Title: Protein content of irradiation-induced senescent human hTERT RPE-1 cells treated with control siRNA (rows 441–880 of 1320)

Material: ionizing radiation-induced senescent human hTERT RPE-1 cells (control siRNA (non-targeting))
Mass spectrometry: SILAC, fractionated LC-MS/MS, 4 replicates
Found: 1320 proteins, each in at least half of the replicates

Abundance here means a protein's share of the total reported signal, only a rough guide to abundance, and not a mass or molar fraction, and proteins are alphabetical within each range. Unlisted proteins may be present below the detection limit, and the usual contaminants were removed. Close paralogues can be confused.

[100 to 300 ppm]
AKAP12
ALCAM
AP2M1
ARCN1
ARF1/ARF3
ARHGAP1
ARL3
ARPC1B
ATOX1
ATP5F1C
ATP5PB
ATP5PD
ATP6V1A
BASP1
BCAP31
BTF3
BZW1
C1QBP
CAND1
CAPN1
CAPZA2
CCDC149
CD151
CNPY2
COPE
CROCC
CS
CTSA
CTSC
CUL4B/CUL4A
CYCS
DARS1
DDX3X
DDX5
DHX9
DLST
DYNLL1
ECHS1
EHD1
EIF2S1
EIF2S2
EIF3A
ELOC
EPRS1
ERH
ERLIN2
ERP29
ERP44
ESD
FAM114A1
FAU
FKBP10
FKBP3
FTH1
FUBP1
FUS
GLUD1/GLUD2
GNB2
HARS1
HDLBP
HEXB
HMGA1
HNRNPH3
IDH1
ILF2
ITGA2
KIF5B
LAMP2
LMO7
LPCAT2
LRP1
LTA4H
M6PR
MANF
MAPRE1
MATR3
MGST1
MOGS
MT-CO2
MTHFD1
MYL9
NARS1
NCEH1
NIBAN2
NONO
NSF
NUTF2
OAT
OLA1
OTUB1
P4HA1
PAICS
PALLD
PDLIM4
PEA15
PHGDH
PLOD1
PRKDC
PRPS1/PRPS1L1
PSAT1
PSMA2
PSMA3
PSMA4
PSMB2
PSMB6
PSMC2
PSMC4
PSMD1
PSMD13
PSMD3
PSMD7
RAB5C
RAB6A
RAD23B
RANGAP1
RBMX
RPL22
RPL23
RPL29
RPL30
RPL36AL/RPL36A
RPLP1
RPS21
RTRAF
S100A10
SAR1A/SAR1B
SCARB2
SCP2
SEC13
SERPINB2
SERPINB6
SERPINE1
SFXN3
SH3BGRL3
SKP1
SLC16A3
SLC2A1
SRSF2/SRSF8
SRSF7
SSR1
SUB1
TFG
THY1
TNPO1
TPD52L2
TPP1
TUBB3
UBE2L3/UBE2L5
USP14
VARS1
VASP
VCAN
VPS35
YWHAH

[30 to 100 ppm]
AARS1
ABCE1
ACAT1
ACO1
ACO2
ACOT7
ACP1
ADH5
AHSA1
AIMP1
AIMP2
AK1
AK2
AK3
ALDH18A1
ALDH9A1
ALYREF
ANXA3
AP1G1
AP2A1
AP3B1
APEX1
ARL6IP5
ARPC5L
ATL3
ATP1B3
ATP5F1EP2/ATP5F1E
ATP5ME
ATP6V1G1
BAG3
BANF1
BCAT1
BOLA2
CAP2
CARS1
CASP3
CD47
CDC37
CDV3
CHMP4B
CIRBP
CLTB
CNBP
CNDP2
COL8A1
COMT
COPS4
COPZ1
CORO1B
COX4I1
COX5A
COX6B1
COX7A2
CPNE3
CRTAP
CSE1L
CTNNA1
CTSZ
CUTA
CYB5B
DAD1
DBNL
DCTN1
DCTN3
DDB1
DDX17
DECR1
DNAJB11
DNM1L
DPP3
DUOX1/TTF2
DYNC1I2
DYNC2H1
DYNLRB1/DYNLRB2
ECE1
ECI2
EEF1E1
EIF3B
EIF3D
EIF3E
EIF3G
EIF3J
EIF3L
EIF4E
EIF5
ELAVL1
ENO2
EPHA2
EPHX1
ERGIC1
ERO1A
ESYT1
ETF1
ETFA
ETHE1
EWSR1
FAH
FARSB
FBL
FBN1
FH
GALNT2
GART
GBA3
GET3
GFUS
GLB1
GLOD4
GLRX3
GMFB
GNB1
GNG12
GOLGA3
GPS1
GPX1
GRHPR
GSPT1
GSS
GSTM3
HEBP1
HLA-C
HNRNPDL
HNRNPL
HNRNPR
HSD17B10
HSD17B12
HSD17B4
HSPH1
IDH2
IGF2R
IKBIP
IMMT
IMPDH2
IPO5
ITGB5
JPT2
KARS1
KHDRBS1
KHSRP
KLC1
KTN1
LAMB1
LARS1
LGALS3
LIMA1
LMAN2
LMNB1
LMNB2
LRPAP1
LRPPRC
LYPLA2
MACROH2A1/MACROH2A2
MAPK1
MARS1
MAT2A
MLEC
MMP14
MPP2
MTPN
MYLK
NAGK
NAP1L4
NAPA
NEXN
NNMT
NPTN
NSFL1C
NUCB1
NUCB2
NUDC
NUDT4/NUDT4B
OSTC
OXSR1
P3H1
PAFAH1B1
PAFAH1B2
PBXIP1
PCMT1
PDAP1
PFDN2
PFDN6
PFKL
PGLS
PGM3
PHPT1
PICALM
PIN1
PLBD2
PLCH1
PML
PMM2
PNP
PPA2
PPM1G
PPP2CA/PPP2CB
PRMT1
PSMB3
PSMB4
PSMB7
PSMC3
PSMC5
PSMC6
PSMD12
PSMD4
PSMD6
PSMD8
PTGES3
PXN
PYCR1
QARS1
RAB14
RAB2A/RAB2B
RALY
RANBP1
RBBP4/RBBP7
RDX
REEP5
RPL35
RRAS
RSPH3
RSU1
RTCB
RUVBL1
RUVBL2
SARS1
SCRN1
SDF4
SEC11A
SEC23IP
SEC24C
SEC24D
SFRP1
SH3GL1
SHMT2
SLC7A5
SNRPA
SNRPB/SNRPN
SNRPD1
SNRPD2
SNRPD3
SNU13
SNX3
SNX6
SPCS3
SRI
SRM
SRP9
SRSF1
SRSF6
SSB
SSBP1
SSR4
STAT1
STMN1
STT3A
SUMO1/SUMO1P1
TAX1BP3
TBCB
TFRC
TICAM2/TMED7
TIGAR
TM9SF3
TMA7B/TMA7
TMOD3
TOR1AIP1
TSPO
TUBB2A/TUBB2B
TWF1
TWF2
TXNL1
UBAP2L
UBE2D3
UBE2K
UCHL3
UFM1
UGGT1
UGP2
UQCRC1
USO1
VAMP3/VAMP2
VAPA
VPS29
WDR64
XPNPEP1
XRCC5
ZNF208/ZNF676/ZNF728